Subcellular protein localization map of human HaCaT keratinocytes after UVA irradiation

HaCaT keratinocytes were exposed to UVA light, the longer-wavelength ultraviolet in sunlight that damages cells mainly through reactive oxygen species. The cells were then fractionated, and each protein was assigned to a compartment from how it distributed across the fractions compared with organelle markers. Comparing this map with one from unirradiated cells can show proteins that change location after UV stress.

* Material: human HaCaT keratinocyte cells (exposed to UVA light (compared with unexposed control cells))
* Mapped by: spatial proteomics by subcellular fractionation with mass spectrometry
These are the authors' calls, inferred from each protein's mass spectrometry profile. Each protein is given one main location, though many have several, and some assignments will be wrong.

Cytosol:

| Gene | Protein id | Name | Note |
| --- | --- | --- | --- |
| AARS1 | P49588 | Alanine--tRNA ligase, cytoplasmic |  |
| ACADM | P11310 | Medium-chain specific acyl-CoA dehydrogenase, mitochondrial | UniProt gives mitochondrion |
| ACAP1 | Q15027 | Arf-GAP with coiled-coil, ANK repeat and PH domain-containing protein 1 | UniProt gives recycling endosome membrane |
| ACAT2 | Q9BWD1 | Acetyl-CoA acetyltransferase, cytosolic |  |
| ACLY | P53396 | ATP-citrate synthase |  |
| ACO2 | Q99798 | Aconitate hydratase, mitochondrial | UniProt gives mitochondrion |
| ACOT7 | O00154 | Cytosolic acyl coenzyme A thioester hydrolase |  |
| ACTG1 | P63261 | Actin, cytoplasmic 2 |  |
| AHCY | P23526 | Adenosylhomocysteinase |  |
| AK1 | P00568 | Adenylate kinase isoenzyme 1 |  |
| AK2 | P54819 | Adenylate kinase 2, mitochondrial | UniProt gives mitochondrion |
| AKR1A1 | P14550 | Aldo-keto reductase family 1 member A1 |  |
| ALDH1A3 | P47895 | Retinaldehyde dehydrogenase 3 |  |
| ALDH3A1 | P30838 | Aldehyde dehydrogenase, dimeric NADP-preferring |  |
| ALDH7A1 | P49419 | Alpha-aminoadipic semialdehyde dehydrogenase |  |
| ALDH9A1 | P49189 | 4-trimethylaminobutyraldehyde dehydrogenase |  |
| ALDOA | P04075 | Fructose-bisphosphate aldolase A |  |
| ALDOC | P09972 | Fructose-bisphosphate aldolase C |  |
| ANP32A | P39687 | Acidic leucine-rich nuclear phosphoprotein 32 family member A |  |
| ANP32B | Q92688 | Acidic leucine-rich nuclear phosphoprotein 32 family member B |  |
| ANXA1 | P04083 | Annexin A1 |  |
| ANXA11 | P50995 | Annexin A11 |  |
| ANXA3 | P12429 | Annexin A3 |  |
| ANXA4 | P09525 | Annexin A4 | UniProt gives zymogen granule membrane |
| ANXA5 | P08758 | Annexin A5 |  |
| ANXA8 | P13928 | Annexin A8 |  |
| APRT | P07741 | Adenine phosphoribosyltransferase |  |
| ARHGDIA | P52565 | Rho GDP-dissociation inhibitor 1 |  |
| ARHGDIB | P52566 | Rho GDP-dissociation inhibitor 2 |  |
| ASS1 | P00966 | Argininosuccinate synthase |  |
| ATIC | P31939 | Bifunctional purine biosynthesis protein ATIC |  |
| BAG3 | O95817 | BAG family molecular chaperone regulator 3 |  |
| BOLA2 | Q9H3K6 | BolA-like protein 2 |  |
| CA2 | P00918 | Carbonic anhydrase 2 |  |
| CALR | P27797 | Calreticulin |  |
| CALU | O43852 | Calumenin | UniProt gives endoplasmic reticulum and Golgi |
| CAP1 | Q01518 | Adenylyl cyclase-associated protein 1 | UniProt gives cell membrane |
| CAPG | P40121 | Macrophage-capping protein |  |
| CAPNS1 | P04632 | Calpain small subunit 1 |  |
| CAPZA1 | P52907 | F-actin-capping protein subunit alpha-1 |  |
| CAPZA2 | P47755 | F-actin-capping protein subunit alpha-2 |  |
| CARS1 | P49589 | Cysteine--tRNA ligase, cytoplasmic |  |
| CBR1 | P16152 | Carbonyl reductase [NADPH] 1 |  |
| CBX3 | Q13185 | Chromobox protein homolog 3 | UniProt gives nucleus |
| CCDC6 | Q16204 | Coiled-coil domain-containing protein 6 |  |
| CDC37 | Q16543 | Hsp90 co-chaperone Cdc37 |  |
| CFL1 | P23528 | Cofilin-1 |  |
| CHMP4B | Q9H444 | Charged multivesicular body protein 4b |  |
| CHORDC1 | Q9UHD1 | Cysteine and histidine-rich domain-containing protein 1 |  |
| CLIC1 | O00299 | Chloride intracellular channel protein 1 |  |
| CNDP2 | Q96KP4 | Cytosolic non-specific dipeptidase |  |
| CNPY2 | Q9Y2B0 | Protein canopy homolog 2 | UniProt gives endoplasmic reticulum |
| COASY | Q13057 | Bifunctional coenzyme A synthase |  |
| COMT | P21964 | Catechol O-methyltransferase |  |
| COPB2 | P35606 | Coatomer subunit beta' |  |
| COPS4 | Q9BT78 | COP9 signalosome complex subunit 4 |  |
| COTL1 | Q14019 | Coactosin-like protein |  |
| CPNE1 | Q99829 | Copine-1 |  |
| CPNE3 | O75131 | Copine-3 |  |
| CRABP2 | P29373 | Cellular retinoic acid-binding protein 2 |  |
| CRYZ | Q08257 | Quinone oxidoreductase |  |
| CSNK2A1 | P68400 | Casein kinase II subunit alpha | UniProt gives nucleus |
| CTNNBL1 | Q8WYA6 | Beta-catenin-like protein 1 |  |
| CTSB | P07858 | Cathepsin B | UniProt gives lysosome and melanosome |
| CYRIB | Q9NUQ9 | CYFIP-related Rac1 interactor B | UniProt gives membrane and mitochondrion |
| DBNL | Q9UJU6 | Drebrin-like protein |  |
| DCPS | Q96C86 | m7GpppX diphosphatase |  |
| DDT | P30046 | D-dopachrome decarboxylase |  |
| DPYSL2 | Q16555 | Dihydropyrimidinase-related protein 2 |  |
| DSTN | P60981 | Destrin |  |
| DUT | P33316 | Deoxyuridine 5'-triphosphate nucleotidohydrolase, mitochondrial | UniProt gives nucleus and mitochondrion |
| EFHD2 | Q96C19 | EF-hand domain-containing protein D2 | UniProt gives membrane raft |
| EIF4E | P06730 | Eukaryotic translation initiation factor 4E |  |
| EIF6 | P56537 | Eukaryotic translation initiation factor 6 |  |
| ELOC | Q15369 | Elongin-C | UniProt gives nucleus |
| ENO1 | P06733 | Alpha-enolase |  |
| ERO1A | Q96HE7 | ERO1-like protein alpha | UniProt gives endoplasmic reticulum and Golgi |
| ETFA | P13804 | Electron transfer flavoprotein subunit alpha, mitochondrial | UniProt gives mitochondrion |
| FBP1 | P09467 | Fructose-1,6-bisphosphatase 1 |  |
| FH | P07954 | Fumarate hydratase, mitochondrial |  |
| FHL2 | Q14192 | Four and a half LIM domains protein 2 |  |
| FKBP1A | P62942 | Peptidyl-prolyl cis-trans isomerase FKBP1A |  |
| FKBP4 | Q02790 | Peptidyl-prolyl cis-trans isomerase FKBP4 |  |
| FSCN1 | Q16658 | Fascin |  |
| G6PD | P11413 | Glucose-6-phosphate 1-dehydrogenase |  |
| GANAB | Q14697 | Neutral alpha-glucosidase AB | UniProt gives endoplasmic reticulum and Golgi |
| GARS1 | P41250 | Glycine--tRNA ligase |  |
| GART | P22102 | Trifunctional purine biosynthetic protein adenosine-3 |  |
| GDI2 | P50395 | Rab GDP dissociation inhibitor beta |  |
| GLO1 | Q04760 | Lactoylglutathione lyase |  |
| GLUL | P15104 | Glutamine synthetase |  |
| GMPS | P49915 | GMP synthase [glutamine-hydrolyzing] |  |
| GOT1 | P17174 | Aspartate aminotransferase, cytoplasmic |  |
| GPI | P06744 | Glucose-6-phosphate isomerase |  |
| GRPEL1 | Q9HAV7 | GrpE protein homolog 1, mitochondrial | UniProt gives mitochondrion |
| GSN | P06396 | Gelsolin |  |
| GSPT1 | P15170 | Eukaryotic peptide chain release factor GTP-binding subunit ERF3A |  |
| GSR | P00390 | Glutathione reductase, mitochondrial |  |
| GSTO1 | P78417 | Glutathione S-transferase omega-1 |  |
| GSTP1 | P09211 | Glutathione S-transferase P |  |
| HDGF | P51858 | Hepatoma-derived growth factor |  |
| HIBADH | P31937 | 3-hydroxyisobutyrate dehydrogenase, mitochondrial | UniProt gives mitochondrion |
| HINT1 | P49773 | Adenosine 5'-monophosphoramidase HINT1 |  |
| HSP90AA1 | P07900 | Heat shock protein HSP 90-alpha |  |
| HSP90AB1 | P08238 | Heat shock protein HSP 90-beta |  |
| HSP90AB2P | Q58FF8 | Putative heat shock protein HSP 90-beta 2 |  |
| HSPA1B | P0DMV9 | Heat shock 70 kDa protein 1B |  |
| HSPA4 | P34932 | Heat shock 70 kDa protein 4 |  |
| HSPA8 | P11142 | Heat shock cognate 71 kDa protein |  |
| HSPA9 | P38646 | Stress-70 protein, mitochondrial |  |
| HSPB1 | P04792 | Heat shock protein beta-1 |  |
| HSPE1 | P61604 | 10 kDa heat shock protein, mitochondrial | UniProt gives mitochondrion |
| HSPH1 | Q92598 | Heat shock protein 105 kDa |  |
| HYOU1 | Q9Y4L1 | Hypoxia up-regulated protein 1 | UniProt gives endoplasmic reticulum |
| IARS2 | Q9NSE4 | Isoleucine--tRNA ligase, mitochondrial | UniProt gives mitochondrion |
| IDH1 | O75874 | Isocitrate dehydrogenase [NADP] cytoplasmic |  |
| IGBP1 | P78318 | Immunoglobulin-binding protein 1 |  |
| IL18 | Q14116 | Interleukin-18 |  |
| IMPDH2 | P12268 | Inosine-5'-monophosphate dehydrogenase 2 |  |
| IVL | P07476 | Involucrin |  |
| LASP1 | Q14847 | LIM and SH3 domain protein 1 |  |
| LDHA | P00338 | L-lactate dehydrogenase A chain |  |
| LDHB | P07195 | L-lactate dehydrogenase B chain |  |
| LGALS1 | P09382 | Galectin-1 |  |
| LGALS7 | P47929 | Galectin-7 |  |
| LYPLA1 | O75608 | Acyl-protein thioesterase 1 |  |
| MCCC1 | Q96RQ3 | Methylcrotonoyl-CoA carboxylase subunit alpha, mitochondrial | UniProt gives mitochondrion |
| MCM2 | P49736 | DNA replication licensing factor MCM2 | UniProt gives nucleus and chromosome |
| MCM6 | Q14566 | DNA replication licensing factor MCM6 | UniProt gives nucleus and chromosome |
| MCM7 | P33993 | DNA replication licensing factor MCM7 | UniProt gives nucleus and chromosome |
| MDH1 | P40925 | Malate dehydrogenase, cytoplasmic |  |
| MIF | P14174 | Macrophage migration inhibitory factor |  |
| MIX23 | Q4VC31 | Protein MIX23 |  |
| MTPN | P58546 | Myotrophin |  |
| MYDGF | Q969H8 | Myeloid-derived growth factor | UniProt gives secreted and endoplasmic reticulum |
| NAA15 | Q9BXJ9 | N-alpha-acetyltransferase 15, NatA auxiliary subunit |  |
| NACA | E9PAV3 | Nascent polypeptide-associated complex subunit alpha, muscle-specific form |  |
| NAMPT | P43490 | Nicotinamide phosphoribosyltransferase |  |
| NANS | Q9NR45 | N-acetylneuraminate-9-phosphate synthase |  |
| NAP1L1 | P55209 | Nucleosome assembly protein 1-like 1 |  |
| NAP1L4 | Q99733 | Nucleosome assembly protein 1-like 4 |  |
| NARS1 | O43776 | Asparagine--tRNA ligase, cytoplasmic |  |
| NASP | P49321 | Nuclear autoantigenic sperm protein |  |
| NEDD8 | Q15843 | Ubiquitin-like protein NEDD8 | UniProt gives nucleus |
| NIT2 | Q9NQR4 | Omega-amidase NIT2 |  |
| NME2 | P22392 | Nucleoside diphosphate kinase B |  |
| NPC2 | P61916 | NPC intracellular cholesterol transporter 2 | UniProt gives secreted and endoplasmic reticulum |
| NPEPPS | P55786 | Puromycin-sensitive aminopeptidase |  |
| NPM3 | O75607 | Nucleoplasmin-3 | UniProt gives nucleus and nucleolus |
| NSFL1C | Q9UNZ2 | NSFL1 cofactor p47 |  |
| NTMT1 | Q9BV86 | N-terminal Xaa-Pro-Lys N-methyltransferase 1 | UniProt gives nucleus |
| NUCKS1 | Q9H1E3 | Nuclear ubiquitous casein and cyclin-dependent kinase substrate 1 | UniProt gives nucleus and chromosome |
| NUDC | Q9Y266 | Nuclear migration protein nudC |  |
| OLA1 | Q9NTK5 | Obg-like ATPase 1 |  |
| OSTF1 | Q92882 | Osteoclast-stimulating factor 1 |  |
| OTUB1 | Q96FW1 | Ubiquitin thioesterase OTUB1 |  |
| P4HB | P07237 | Protein disulfide-isomerase | UniProt gives endoplasmic reticulum and melanosome |
| PAFAH1B1 | P43034 | Platelet-activating factor acetylhydrolase IB subunit beta |  |
| PAFAH1B2 | P68402 | Platelet-activating factor acetylhydrolase IB subunit alpha2 |  |
| PAICS | P22234 | Bifunctional phosphoribosylaminoimidazole carboxylase/phosphoribosylaminoimidazole succinocarboxamide synthetase |  |
| PARK7 | Q99497 | Parkinson disease protein 7 |  |
| PBDC1 | Q9BVG4 | Protein PBDC1 |  |
| PCK2 | Q16822 | Phosphoenolpyruvate carboxykinase [GTP], mitochondrial | UniProt gives mitochondrion |
| PCMT1 | P22061 | Protein-L-isoaspartate(D-aspartate) O-methyltransferase |  |
| PCNA | P12004 | Proliferating cell nuclear antigen | UniProt gives nucleus |
| PCNP | Q8WW12 | PEST proteolytic signal-containing nuclear protein | UniProt gives nucleus |
| PDIA4 | P13667 | Protein disulfide-isomerase A4 | UniProt gives endoplasmic reticulum and melanosome |
| PEBP1 | P30086 | Phosphatidylethanolamine-binding protein 1 |  |
| PFDN5 | Q99471 | Prefoldin subunit 5 |  |
| PFDN6 | O15212 | Prefoldin subunit 6 |  |
| PFKP | Q01813 | ATP-dependent 6-phosphofructokinase, platelet type |  |
| PFN1 | P07737 | Profilin-1 |  |
| PGAM1 | P18669 | Phosphoglycerate mutase 1 |  |
| PGD | P52209 | 6-phosphogluconate dehydrogenase, decarboxylating |  |
| PGK1 | P00558 | Phosphoglycerate kinase 1 |  |
| PGLS | O95336 | 6-phosphogluconolactonase |  |
| PIR | O00625 | Pirin |  |
| PKM | P14618 | Pyruvate kinase PKM |  |
| PML | P29590 | Protein PML |  |
| PPA1 | Q15181 | Inorganic pyrophosphatase |  |
| PPIA | P62937 | Peptidyl-prolyl cis-trans isomerase A |  |
| PPM1G | O15355 | Protein phosphatase 1G |  |
| PPP2CA | P67775 | Serine/threonine-protein phosphatase 2A catalytic subunit alpha isoform |  |
| PPP2R2A | P63151 | Serine/threonine-protein phosphatase 2A 55 kDa regulatory subunit B alpha isoform |  |
| PPP5C | P53041 | Serine/threonine-protein phosphatase 5 |  |
| PRDX2 | P32119 | Peroxiredoxin-2 |  |
| PRDX3 | P30048 | Thioredoxin-dependent peroxide reductase, mitochondrial |  |
| PRDX5 | P30044 | Peroxiredoxin-5, mitochondrial |  |
| PRDX6 | P30041 | Peroxiredoxin-6 |  |
| PRKCSH | P14314 | Glucosidase 2 subunit beta | UniProt gives endoplasmic reticulum |
| PSAT1 | Q9Y617 | Phosphoserine aminotransferase |  |
| PSMD9 | O00233 | 26S proteasome non-ATPase regulatory subunit 9 |  |
| PSME2 | Q9UL46 | Proteasome activator complex subunit 2 |  |
| PTGES3 | Q15185 | Prostaglandin E synthase 3 |  |
| PXN | P49023 | Paxillin |  |
| PYGB | P11216 | Glycogen phosphorylase, brain form |  |
| PYGL | P06737 | Glycogen phosphorylase, liver form |  |
| RAD23B | P54727 | UV excision repair protein RAD23 homolog B |  |
| RANBP1 | P43487 | Ran-specific GTPase-activating protein |  |
| RBX1 | P62877 | E3 ubiquitin-protein ligase RBX1 |  |
| RCN1 | Q15293 | Reticulocalbin-1 | UniProt gives endoplasmic reticulum |
| RNH1 | P13489 | Ribonuclease inhibitor |  |
| RNPEP | Q9H4A4 | Aminopeptidase B | UniProt gives secreted |
| RPA3 | P35244 | Replication protein A 14 kDa subunit | UniProt gives nucleus |
| RPRD1B | Q9NQG5 | Regulation of nuclear pre-mRNA domain-containing protein 1B | UniProt gives nucleus |
| RPS21 | P63220 | Small ribosomal subunit protein eS21 |  |
| S100A11 | P31949 | Protein S100-A11 |  |
| S100A2 | P29034 | Protein S100-A2 |  |
| S100A6 | P06703 | Protein S100-A6 |  |
| SERPINB1 | P30740 | Leukocyte elastase inhibitor |  |
| SERPINB13 | Q9UIV8 | Serpin B13 |  |
| SERPINB2 | P05120 | Plasminogen activator inhibitor 2 |  |
| SERPINB5 | P36952 | Serpin B5 | UniProt gives secreted and extracellular space |
| SERPINB6 | P35237 | Serpin B6 |  |
| SET | Q01105 | Protein SET |  |
| SFN | P31947 | 14-3-3 protein sigma |  |
| SH3GLB2 | Q9NR46 | Endophilin-B2 |  |
| SHMT1 | P34896 | Serine hydroxymethyltransferase, cytosolic |  |
| SNCG | O76070 | Gamma-synuclein |  |
| SOD1 | P00441 | Superoxide dismutase [Cu-Zn] |  |
| SORD | Q00796 | Sorbitol dehydrogenase | UniProt gives mitochondrion and cell projection |
| SPAG9 | O60271 | C-Jun-amino-terminal kinase-interacting protein 4 |  |
| SRI | P30626 | Sorcin |  |
| SSB | P05455 | Lupus La protein | UniProt gives nucleus |
| ST13 | P50502 | Hsc70-interacting protein |  |
| STIP1 | P31948 | Stress-induced-phosphoprotein 1 |  |
| STRAP | Q9Y3F4 | Serine-threonine kinase receptor-associated protein |  |
| SUCLG2 | Q96I99 | Succinate--CoA ligase [GDP-forming] subunit beta, mitochondrial | UniProt gives mitochondrion |
| SUGT1 | Q9Y2Z0 | Protein SGT1 homolog |  |
| SUMF2 | Q8NBJ7 | Inactive C-alpha-formylglycine-generating enzyme 2 | UniProt gives endoplasmic reticulum |
| TAGLN2 | P37802 | Transgelin-2 |  |
| TALDO1 | P37837 | Transaldolase |  |
| TARS1 | P26639 | Threonine--tRNA ligase 1, cytoplasmic |  |
| TBCA | O75347 | Tubulin-specific chaperone A |  |
| TES | Q9UGI8 | Testin |  |
| TFG | Q92734 | Protein TFG | UniProt gives endoplasmic reticulum |
| TIPRL | O75663 | TIP41-like protein |  |
| TKT | P29401 | Transketolase |  |
| TMOD3 | Q9NYL9 | Tropomodulin-3 |  |
| TMSB10 | P63313 | Thymosin beta-10 |  |
| TMSB4X | P62328 | Thymosin beta-4 |  |
| TPD52 | P55327 | Tumor protein D52 |  |
| TPD52L2 | O43399 | Tumor protein D54 |  |
| TPI1 | P60174 | Triosephosphate isomerase |  |
| TPM3 | P06753 | Tropomyosin alpha-3 chain |  |
| TPM4 | P67936 | Tropomyosin alpha-4 chain |  |
| TRAFD1 | O14545 | TRAF-type zinc finger domain-containing protein 1 |  |
| TTLL12 | Q14166 | Tubulin--tyrosine ligase-like protein 12 |  |
| TUBA1B | P68363 | Tubulin alpha-1B chain |  |
| TUBA1C | Q9BQE3 | Tubulin alpha-1C chain |  |
| TUBA4A | P68366 | Tubulin alpha-4A chain |  |
| TUBB4B | P68371 | Tubulin beta-4B chain |  |
| TWF1 | Q12792 | Twinfilin-1 |  |
| TXN | P10599 | Thioredoxin |  |
| TXNDC12 | O95881 | Thioredoxin domain-containing protein 12 | UniProt gives endoplasmic reticulum |
| TXNDC17 | Q9BRA2 | Thioredoxin domain-containing protein 17 |  |
| TXNDC5 | Q8NBS9 | Thioredoxin domain-containing protein 5 | UniProt gives endoplasmic reticulum |
| UBA1 | P22314 | Ubiquitin-like modifier-activating enzyme 1 |  |
| UBE2V1 | Q13404 | Ubiquitin-conjugating enzyme E2 variant 1 | UniProt gives nucleus |
| UCHL3 | P15374 | Ubiquitin carboxyl-terminal hydrolase isozyme L3 |  |
| UGP2 | Q16851 | UTP--glucose-1-phosphate uridylyltransferase |  |
| USP5 | P45974 | Ubiquitin carboxyl-terminal hydrolase 5 |  |
| VCL | P18206 | Vinculin |  |
| VCP | P55072 | Transitional endoplasmic reticulum ATPase |  |
| VTA1 | Q9NP79 | Vacuolar protein sorting-associated protein VTA1 homolog |  |
| WARS1 | P23381 | Tryptophan--tRNA ligase, cytoplasmic |  |
| WDR1 | O75083 | WD repeat-containing protein 1 |  |
| WDR77 | Q9BQA1 | Methylosome protein WDR77 |  |
| XPO7 | Q9UIA9 | Exportin-7 |  |
| YARS1 | P54577 | Tyrosine--tRNA ligase, cytoplasmic |  |
| YTHDF2 | Q9Y5A9 | YTH domain-containing family protein 2 |  |
| YWHAB | P31946 | 14-3-3 protein beta/alpha |  |
| YWHAE | P62258 | 14-3-3 protein epsilon |  |
| YWHAG | P61981 | 14-3-3 protein gamma |  |
| YWHAH | Q04917 | 14-3-3 protein eta |  |
| YWHAQ | P27348 | 14-3-3 protein theta |  |
| YWHAZ | P63104 | 14-3-3 protein zeta/delta |  |

The cytosolic proteins include glucose-6-phosphate dehydrogenase, the entry enzyme of the pentose phosphate pathway that supplies NADPH for antioxidant defence. Chaperones are also placed here, including HSPH1, ST13 and prefoldin subunit 5.